# PE O-35:1

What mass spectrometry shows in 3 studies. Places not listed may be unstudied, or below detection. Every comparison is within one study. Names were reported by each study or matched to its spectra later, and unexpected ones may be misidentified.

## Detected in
- frontal cortex (Homo sapiens); 1 study
- RCC4 cells (Homo sapiens); 1 study
- feces (Mus musculus); 1 study

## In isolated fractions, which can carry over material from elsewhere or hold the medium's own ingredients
- frontal cortex, extracellular vesicles (Homo sapiens); 1 study